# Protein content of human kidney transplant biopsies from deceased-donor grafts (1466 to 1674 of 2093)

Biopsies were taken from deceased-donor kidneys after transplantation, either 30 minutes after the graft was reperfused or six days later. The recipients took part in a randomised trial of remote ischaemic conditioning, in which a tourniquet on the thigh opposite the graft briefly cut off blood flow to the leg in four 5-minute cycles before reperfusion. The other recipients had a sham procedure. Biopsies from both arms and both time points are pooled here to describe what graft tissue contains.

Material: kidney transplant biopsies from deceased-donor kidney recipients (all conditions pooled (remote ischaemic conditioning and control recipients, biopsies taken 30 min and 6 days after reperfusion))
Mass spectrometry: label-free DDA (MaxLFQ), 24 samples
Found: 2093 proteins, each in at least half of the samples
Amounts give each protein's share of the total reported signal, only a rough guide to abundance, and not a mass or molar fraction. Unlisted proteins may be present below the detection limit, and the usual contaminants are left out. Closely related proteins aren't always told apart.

| Rank | Symbol | Protein id | Description | Share (ppm) | Found in |
| --- | --- | --- | --- | --- | --- |
| 1466 | MTFR1L | Q9H019 | Mitochondrial fission regulator 1-like | 20 | 23/24 |
| 1467 | OSTF1 | Q92882 | Osteoclast-stimulating factor 1 | 20 | 24/24 |
| 1468 | IGLV1-51 | P01701 | Immunoglobulin lambda variable 1-51 | 20 | 19/24 |
| 1469 | NDUFB11 | Q9NX14 | NADH dehydrogenase [ubiquinone] 1 beta subcomplex subunit 11, mitochondrial | 20 | 17/24 |
| 1470 | PALM | O75781 | Paralemmin-1 | 20 | 22/24 |
| 1471 | VAPB | O95292 | Vesicle-associated membrane protein-associated protein B/C | 19 | 22/24 |
| 1472 | H1-5 | P16401 | Histone H1.5 | 19 | 19/24 |
| 1473 | TPMT | P51580 | Thiopurine S-methyltransferase | 19 | 22/24 |
| 1474 | ALAD | P13716 | Delta-aminolevulinic acid dehydratase | 19 | 18/24 |
| 1475 | RPS13 | P62277 | Small ribosomal subunit protein uS15 | 19 | 24/24 |
| 1476 | NDUFB3 | O43676 | NADH dehydrogenase [ubiquinone] 1 beta subcomplex subunit 3 | 19 | 22/24 |
| 1477 | TP53BP1 | Q12888 | TP53-binding protein 1 | 19 | 23/24 |
| 1478 | ISCA2 | Q86U28 | Iron-sulfur cluster assembly 2 homolog, mitochondrial | 19 | 23/24 |
| 1479 | PFDN1 | O60925 | Prefoldin subunit 1 | 19 | 22/24 |
| 1480 | CETN2 | P41208 | Centrin-2 | 19 | 23/24 |
| 1481 | PEF1 | Q9UBV8 | Peflin | 19 | 23/24 |
| 1482 | GPD1L | Q8N335 | Glycerol-3-phosphate dehydrogenase 1-like protein | 19 | 17/24 |
| 1483 | ITGA6 | P23229 | Integrin alpha-6 | 19 | 20/24 |
| 1484 | IGKV2D-24 | A0A075B6R9 | Probable non-functional immunoglobulin kappa variable 2D-24 | 19 | 21/24 |
| 1485 | SFXN2 | Q96NB2 | Sideroflexin-2 | 19 | 19/24 |
| 1486 | CTNNB1 | P35222 | Catenin beta-1 | 19 | 23/24 |
| 1487 | ABCF1 | Q8NE71 | ATP-binding cassette sub-family F member 1 | 19 | 24/24 |
| 1488 | ARPC4 | P59998 | Actin-related protein 2/3 complex subunit 4 | 19 | 24/24 |
| 1489 | ARG2 | P78540 | Arginase-2, mitochondrial | 19 | 18/24 |
| 1490 | DYNLL1 | P63167 | Dynein light chain 1, cytoplasmic | 19 | 23/24 |
| 1491 | RANBP3 | Q9H6Z4 | Ran-binding protein 3 | 19 | 24/24 |
| 1492 | FMC1/LUC7L2/LUC7L | Q96HJ9 | Protein FMC1 homolog | 19 | 23/24 |
| 1493 | SRP14 | P37108 | Signal recognition particle 14 kDa protein | 19 | 21/24 |
| 1494 | FAM98B | Q52LJ0 | Protein FAM98B | 19 | 18/24 |
| 1495 | COA7 | Q96BR5 | Cytochrome c oxidase assembly factor 7 | 19 | 18/24 |
| 1496 | SEPHS2 | Q99611 | Selenide, water dikinase 2 | 19 | 21/24 |
| 1497 | TMED10 | P49755 | Transmembrane emp24 domain-containing protein 10 | 19 | 16/24 |
| 1498 | SLC6A19 | Q695T7 | Sodium-dependent neutral amino acid transporter B(0)AT1 | 18 | 20/24 |
| 1499 | SPARC | P09486 | SPARC | 18 | 22/24 |
| 1500 | HP1BP3 | Q5SSJ5 | Heterochromatin protein 1-binding protein 3 | 18 | 20/24 |
| 1501 | SERPINF2 | P08697 | Alpha-2-antiplasmin | 18 | 16/24 |
| 1502 | ACP1 | P24666 | Low molecular weight phosphotyrosine protein phosphatase | 18 | 24/24 |
| 1503 | NTN4 | Q9HB63 | Netrin-4 | 18 | 22/24 |
| 1504 | MRPS26 | Q9BYN8 | Small ribosomal subunit protein mS26 | 18 | 23/24 |
| 1505 | EHD1 | Q9H4M9 | EH domain-containing protein 1 | 18 | 21/24 |
| 1506 | STMN1 | P16949 | Stathmin | 18 | 24/24 |
| 1507 | RPL27A | P46776 | Large ribosomal subunit protein uL15 | 18 | 23/24 |
| 1508 | CDA | P32320 | Cytidine deaminase | 18 | 21/24 |
| 1509 | COMMD1 | Q8N668 | COMM domain-containing protein 1 | 18 | 24/24 |
| 1510 | ATP6V1C1 | P21283 | V-type proton ATPase subunit C 1 | 18 | 21/24 |
| 1511 | MARCKSL1 | P49006 | MARCKS-related protein | 18 | 24/24 |
| 1512 | PAFAH1B2 | P68402 | Platelet-activating factor acetylhydrolase IB subunit alpha2 | 18 | 24/24 |
| 1513 | PCM1 | Q15154 | Pericentriolar material 1 protein | 18 | 24/24 |
| 1514 | C1QC | P02747 | Complement C1q subcomponent subunit C | 18 | 18/24 |
| 1515 | GMDS | O60547 | GDP-mannose 4,6 dehydratase | 18 | 23/24 |
| 1516 | TYMP | P19971 | Thymidine phosphorylase | 18 | 21/24 |
| 1517 | SF3A3 | Q12874 | Splicing factor 3A subunit 3 | 18 | 23/24 |
| 1518 | SDF2L1 | Q9HCN8 | Stromal cell-derived factor 2-like protein 1 | 17 | 21/24 |
| 1519 | NDUFS2 | O75306 | NADH dehydrogenase [ubiquinone] iron-sulfur protein 2, mitochondrial | 17 | 22/24 |
| 1520 | RMDN1 | Q96DB5 | Regulator of microtubule dynamics protein 1 | 17 | 20/24 |
| 1521 | PAH | P00439 | Phenylalanine-4-hydroxylase | 17 | 23/24 |
| 1522 | PNN | Q9H307 | Pinin | 17 | 24/24 |
| 1523 | SAR1B/SAR1A | Q9Y6B6 | Small COPII coat GTPase SAR1B | 17 | 23/24 |
| 1524 | RNASE6 | Q93091 | Ribonuclease K6 | 17 | 23/24 |
| 1525 | PHYKPL | Q8IUZ5 | 5-phosphohydroxy-L-lysine phospho-lyase | 17 | 18/24 |
| 1526 | MTCH2 | Q9Y6C9 | Mitochondrial carrier homolog 2 | 17 | 19/24 |
| 1527 | CA12 | O43570 | Carbonic anhydrase 12 | 17 | 18/24 |
| 1528 | NUDCD2 | Q8WVJ2 | NudC domain-containing protein 2 | 17 | 19/24 |
| 1529 | TSC22D2 | O75157 | TSC22 domain family protein 2 | 17 | 21/24 |
| 1530 | COL16A1 | Q07092 | Collagen alpha-1(XVI) chain | 17 | 24/24 |
| 1531 | MSRB2 | Q9Y3D2 | Methionine-R-sulfoxide reductase B2, mitochondrial | 17 | 21/24 |
| 1532 | FLOT1 | O75955 | Flotillin-1 | 17 | 17/24 |
| 1533 | TPD52L1 | Q16890 | Tumor protein D53 | 17 | 21/24 |
| 1534 | GMFG | O60234 | Glia maturation factor gamma | 17 | 19/24 |
| 1535 | SERPINA5 | P05154 | Plasma serine protease inhibitor | 17 | 21/24 |
| 1536 | PCYT2 | Q99447 | Ethanolamine-phosphate cytidylyltransferase | 17 | 24/24 |
| 1537 | UACA | Q9BZF9 | Uveal autoantigen with coiled-coil domains and ankyrin repeats | 17 | 21/24 |
| 1538 | ZC3H15 | Q8WU90 | Zinc finger CCCH domain-containing protein 15 | 17 | 24/24 |
| 1539 | RPRD1B | Q9NQG5 | Regulation of nuclear pre-mRNA domain-containing protein 1B | 17 | 23/24 |
| 1540 | NIT1 | Q86X76 | Deaminated glutathione amidase | 17 | 19/24 |
| 1541 | PPP1R12C | Q9BZL4 | Protein phosphatase 1 regulatory subunit 12C | 17 | 24/24 |
| 1542 | TACO1 | Q9BSH4 | Translational activator of cytochrome c oxidase 1 | 17 | 17/24 |
| 1543 | GLDC | P23378 | Glycine dehydrogenase (decarboxylating), mitochondrial | 17 | 22/24 |
| 1544 | AGT | P01019 | Angiotensinogen | 17 | 14/24 |
| 1545 | TOM1L2 | Q6ZVM7 | TOM1-like protein 2 | 17 | 18/24 |
| 1546 | RO60 | P10155 | RNA-binding protein RO60 | 17 | 24/24 |
| 1547 | DNAJC8 | O75937 | DnaJ homolog subfamily C member 8 | 17 | 19/24 |
| 1548 | LYPLA1 | O75608 | Acyl-protein thioesterase 1 | 17 | 21/24 |
| 1549 | NOL3 | O60936 | Nucleolar protein 3 | 17 | 18/24 |
| 1550 | PFKL | P17858 | ATP-dependent 6-phosphofructokinase, liver type | 17 | 23/24 |
| 1551 | LTA4H | P09960 | Leukotriene A-4 hydrolase | 17 | 21/24 |
| 1552 | GNB2 | P62879 | Guanine nucleotide-binding protein G(I)/G(S)/G(T) subunit beta-2 | 17 | 21/24 |
| 1553 | RPE/RPEL1 | Q96AT9 | Ribulose-phosphate 3-epimerase | 16 | 22/24 |
| 1554 | TRIOBP | Q9H2D6 | TRIO and F-actin-binding protein | 16 | 23/24 |
| 1555 | ECM1 | Q16610 | Extracellular matrix protein 1 | 16 | 22/24 |
| 1556 | SNRPG/SNRPGP15 | P62308 | Small nuclear ribonucleoprotein G | 16 | 24/24 |
| 1557 | LPL | P06858 | Lipoprotein lipase | 16 | 24/24 |
| 1558 | RBM8A | Q9Y5S9 | RNA-binding protein 8A | 16 | 23/24 |
| 1559 | RPL6 | Q02878 | Large ribosomal subunit protein eL6 | 16 | 20/24 |
| 1560 | SNU13 | P55769 | NHP2-like protein 1 | 16 | 16/24 |
| 1561 | PLS1 | Q14651 | Plastin-1 | 16 | 20/24 |
| 1562 | SEC16A | O15027 | Protein transport protein Sec16A | 16 | 24/24 |
| 1563 | SNRNP70 | P08621 | U1 small nuclear ribonucleoprotein 70 kDa | 16 | 24/24 |
| 1564 | MYCBP | Q99417 | c-Myc-binding protein | 16 | 21/24 |
| 1565 | TIMP1 | P01033 | Metalloproteinase inhibitor 1 | 16 | 19/24 |
| 1566 | ENAH | Q8N8S7 | Protein enabled homolog | 16 | 22/24 |
| 1567 | UQCR10 | Q9UDW1 | Cytochrome b-c1 complex subunit 9 | 16 | 20/24 |
| 1568 | ACTR1A | P61163 | Alpha-centractin | 16 | 24/24 |
| 1569 | LONP1 | P36776 | Lon protease homolog, mitochondrial | 16 | 17/24 |
| 1570 | DENR | O43583 | Density-regulated protein | 16 | 20/24 |
| 1571 | CBR4 | Q8N4T8 | 3-oxoacyl-[acyl-carrier-protein] reductase | 16 | 19/24 |
| 1572 | PDCD6 | O75340 | Programmed cell death protein 6 | 16 | 22/24 |
| 1573 | SSR4 | P51571 | Translocon-associated protein subunit delta | 16 | 21/24 |
| 1574 | SRSF7 | Q16629 | Serine/arginine-rich splicing factor 7 | 16 | 24/24 |
| 1575 | PRODH2 | Q9UF12 | Hydroxyproline dehydrogenase | 16 | 18/24 |
| 1576 | UGT1A9/UGT1A8 | O60656 | UDP-glucuronosyltransferase 1A9 | 16 | 15/24 |
| 1577 | DDX39B/DDX39A | Q13838 | Spliceosome RNA helicase DDX39B | 16 | 24/24 |
| 1578 | CKMT1A | P12532 | Creatine kinase U-type, mitochondrial | 15 | 18/24 |
| 1579 | GALE | Q14376 | UDP-glucose 4-epimerase | 15 | 20/24 |
| 1580 | HDDC3 | Q8N4P3 | Guanosine-3',5'-bis(diphosphate) 3'-pyrophosphohydrolase MESH1 | 15 | 24/24 |
| 1581 | FIP1L1 | Q6UN15 | Pre-mRNA 3'-end-processing factor FIP1 | 15 | 22/24 |
| 1582 | SH3KBP1 | Q96B97 | SH3 domain-containing kinase-binding protein 1 | 15 | 20/24 |
| 1583 | CHCHD10 | Q8WYQ3 | Coiled-coil-helix-coiled-coil-helix domain-containing protein 10, mitochondrial | 15 | 19/24 |
| 1584 | SNRPA | P09012 | U1 small nuclear ribonucleoprotein A | 15 | 22/24 |
| 1585 | DNAJA1 | P31689 | DnaJ homolog subfamily A member 1 | 15 | 24/24 |
| 1586 | RAB2A | P61019 | Ras-related protein Rab-2A | 15 | 21/24 |
| 1587 | MIA3 | Q5JRA6 | Transport and Golgi organization protein 1 homolog | 15 | 24/24 |
| 1588 | GPHN | Q9NQX3 | Gephyrin | 15 | 18/24 |
| 1589 | TWF1 | Q12792 | Twinfilin-1 | 15 | 24/24 |
| 1590 | SMARCE1 | Q969G3 | SWI/SNF-related matrix-associated actin-dependent regulator of chromatin subfamily E member 1 | 15 | 23/24 |
| 1591 | ROCK1 | Q13464 | Rho-associated protein kinase 1 | 15 | 21/24 |
| 1592 | NDUFB7 | P17568 | NADH dehydrogenase [ubiquinone] 1 beta subcomplex subunit 7 | 15 | 24/24 |
| 1593 | GNG5 | P63218 | Guanine nucleotide-binding protein G(I)/G(S)/G(O) subunit gamma-5 | 15 | 20/24 |
| 1594 | RANBP2 | P49792 | E3 SUMO-protein ligase RanBP2 | 15 | 24/24 |
| 1595 | STX3 | Q13277 | Syntaxin-3 | 15 | 19/24 |
| 1596 | TLN2 | Q9Y4G6 | Talin-2 | 15 | 21/24 |
| 1597 | IGLV7-46/IGLV7-43 | A0A075B6I9 | Immunoglobulin lambda variable 7-46 | 15 | 15/24 |
| 1598 | ARPC1A | Q92747 | Actin-related protein 2/3 complex subunit 1A | 15 | 21/24 |
| 1599 | IGBP1 | P78318 | Immunoglobulin-binding protein 1 | 15 | 24/24 |
| 1600 | NPNT | Q6UXI9 | Nephronectin | 15 | 19/24 |
| 1601 | ASL | P04424 | Argininosuccinate lyase | 15 | 21/24 |
| 1602 | MGST3 | O14880 | Glutathione S-transferase 3, mitochondrial | 15 | 16/24 |
| 1603 | GFUS | Q13630 | GDP-L-fucose synthase | 15 | 19/24 |
| 1604 | ATF1/CREM | P18846 | Cyclic AMP-dependent transcription factor ATF-1 | 15 | 21/24 |
| 1605 | SF3B6 | Q9Y3B4 | Splicing factor 3B subunit 6 | 15 | 18/24 |
| 1606 | HNRNPK | P61978 | Heterogeneous nuclear ribonucleoprotein K | 15 | 19/24 |
| 1607 | ATIC | P31939 | Bifunctional purine biosynthesis protein ATIC | 15 | 22/24 |
| 1608 | ATP6V0A1 | Q93050 | V-type proton ATPase 116 kDa subunit a 1 | 15 | 23/24 |
| 1609 | WTAP | Q15007 | Pre-mRNA-splicing regulator WTAP | 15 | 21/24 |
| 1610 | YLPM1 | P49750 | YLP motif-containing protein 1 | 15 | 21/24 |
| 1611 | VDAC3 | Q9Y277 | Non-selective voltage-gated ion channel VDAC3 | 14 | 19/24 |
| 1612 | L1CAM | P32004 | Neural cell adhesion molecule L1 | 14 | 24/24 |
| 1613 | KANK3 | Q6NY19 | KN motif and ankyrin repeat domain-containing protein 3 | 14 | 22/24 |
| 1614 | ARFGAP3 | Q9NP61 | ADP-ribosylation factor GTPase-activating protein 3 | 14 | 17/24 |
| 1615 | SYNRG | Q9UMZ2 | Synergin gamma | 14 | 21/24 |
| 1616 | CEP135 | Q66GS9 | Centrosomal protein of 135 kDa | 14 | 18/24 |
| 1617 | BLMH | Q13867 | Bleomycin hydrolase | 14 | 18/24 |
| 1618 | RNF114 | Q9Y508 | E3 ubiquitin-protein ligase RNF114 | 14 | 24/24 |
| 1619 | TMOD2 | Q9NZR1 | Tropomodulin-2 | 14 | 19/24 |
| 1620 | KCTD12 | Q96CX2 | BTB/POZ domain-containing protein KCTD12 | 14 | 19/24 |
| 1621 | WFDC2 | Q14508 | WAP four-disulfide core domain protein 2 | 14 | 20/24 |
| 1622 | H1-4/H1-3 | P10412 | Histone H1.4 | 14 | 20/24 |
| 1623 | LYPLA2 | O95372 | Acyl-protein thioesterase 2 | 14 | 22/24 |
| 1624 | RELA | Q04206 | Transcription factor p65 | 14 | 21/24 |
| 1625 | SPTBN2 | O15020 | Spectrin beta chain, non-erythrocytic 2 | 14 | 20/24 |
| 1626 | MACROH2A1 | O75367 | Core histone macro-H2A.1 | 14 | 18/24 |
| 1627 | GNPDA2 | Q8TDQ7 | Glucosamine-6-phosphate deaminase 2 | 14 | 20/24 |
| 1628 | SLC25A11 | Q02978 | Mitochondrial 2-oxoglutarate/malate carrier protein | 14 | 17/24 |
| 1629 | RALB | P11234 | Ras-related protein Ral-B | 14 | 23/24 |
| 1630 | ATRN | O75882 | Attractin | 14 | 19/24 |
| 1631 | ZC3H4 | Q9UPT8 | Zinc finger CCCH domain-containing protein 4 | 14 | 24/24 |
| 1632 | GSN | P06396 | Gelsolin | 14 | 22/24 |
| 1633 | TSFM | P43897 | Elongation factor Ts, mitochondrial | 14 | 21/24 |
| 1634 | NPEPPS | P55786 | Puromycin-sensitive aminopeptidase | 14 | 22/24 |
| 1635 | SF3A2 | Q15428 | Splicing factor 3A subunit 2 | 14 | 22/24 |
| 1636 | AFTPH | Q6ULP2 | Aftiphilin | 14 | 17/24 |
| 1637 | SULT1A1/SULT1A2/SULT1A4/… | P50225 | Sulfotransferase 1A1 | 14 | 18/24 |
| 1638 | ILK | Q13418 | Scaffold protein ILK | 13 | 23/24 |
| 1639 | CNPY2 | Q9Y2B0 | Protein canopy homolog 2 | 13 | 23/24 |
| 1640 | NAGK | Q9UJ70 | N-acetyl-D-glucosamine kinase | 13 | 18/24 |
| 1641 | IGHV2-70 | P01814 | Immunoglobulin heavy variable 2-70 | 13 | 15/24 |
| 1642 | COPS4 | Q9BT78 | COP9 signalosome complex subunit 4 | 13 | 20/24 |
| 1643 | MYO6 | Q9UM54 | Unconventional myosin-VI | 13 | 17/24 |
| 1644 | EIF3A | Q14152 | Eukaryotic translation initiation factor 3 subunit A | 13 | 24/24 |
| 1645 | ATPAF1 | Q5TC12 | ATP synthase mitochondrial F1 complex assembly factor 1 | 13 | 17/24 |
| 1646 | SZRD1 | Q7Z422 | SUZ RNA-binding domain-containing | 13 | 21/24 |
| 1647 | UTRN | P46939 | Utrophin | 13 | 21/24 |
| 1648 | PCOLCE | Q15113 | Procollagen C-endopeptidase enhancer 1 | 13 | 24/24 |
| 1649 | PPP2R2A/PPP2R2D | P63151 | Serine/threonine-protein phosphatase 2A 55 kDa regulatory subunit B alpha isoform | 13 | 21/24 |
| 1650 | EIF3J | O75822 | Eukaryotic translation initiation factor 3 subunit J | 13 | 20/24 |
| 1651 | GATD1 | Q8NB37 | Glutamine amidotransferase-like class 1 domain-containing protein 1 | 13 | 16/24 |
| 1652 | RPL31 | P62899 | Large ribosomal subunit protein eL31 | 13 | 16/24 |
| 1653 | RPS25 | P62851 | Small ribosomal subunit protein eS25 | 13 | 22/24 |
| 1654 | MYL6B | P14649 | Myosin light chain 6B | 13 | 19/24 |
| 1655 | C1R | P00736 | Complement C1r subcomponent | 13 | 13/24 |
| 1656 | EIF2S2 | P20042 | Eukaryotic translation initiation factor 2 subunit 2 | 13 | 21/24 |
| 1657 | PATJ | Q8NI35 | InaD-like protein | 13 | 21/24 |
| 1658 | SQSTM1 | Q13501 | Sequestosome-1 | 13 | 19/24 |
| 1659 | WIPF2 | Q8TF74 | WAS/WASL-interacting protein family member 2 | 13 | 17/24 |
| 1660 | REEP5 | Q00765 | Receptor expression-enhancing protein 5 | 13 | 22/24 |
| 1661 | SAA2 | P0DJI9 | Serum amyloid A-2 protein | 13 | 19/24 |
| 1662 | DYNC1LI1 | Q9Y6G9 | Cytoplasmic dynein 1 light intermediate chain 1 | 13 | 19/24 |
| 1663 | POLR2E | P19388 | DNA-directed RNA polymerases I, II, and III subunit RPABC1 | 13 | 17/24 |
| 1664 | HABP4 | Q5JVS0 | Intracellular hyaluronan-binding protein 4 | 13 | 24/24 |
| 1665 | APOB | P04114 | Apolipoprotein B-100 | 13 | 17/24 |
| 1666 | IDH3G | P51553 | Isocitrate dehydrogenase [NAD] subunit gamma, mitochondrial | 13 | 16/24 |
| 1667 | NDUFB5 | O43674 | NADH dehydrogenase [ubiquinone] 1 beta subcomplex subunit 5, mitochondrial | 13 | 15/24 |
| 1668 | PML | P29590 | Protein PML | 13 | 20/24 |
| 1669 | TJP1 | Q07157 | Tight junction protein 1 | 13 | 19/24 |
| 1670 | ALDH8A1 | Q9H2A2 | 2-aminomuconic semialdehyde dehydrogenase | 13 | 17/24 |
| 1671 | BAG2 | O95816 | BAG family molecular chaperone regulator 2 | 12 | 21/24 |
| 1672 | GPT | P24298 | Alanine aminotransferase 1 | 12 | 18/24 |
| 1673 | DHX9 | Q08211 | ATP-dependent RNA helicase A | 12 | 24/24 |
| 1674 | VTA1 | Q9NP79 | Vacuolar protein sorting-associated protein VTA1 homolog | 12 | 18/24 |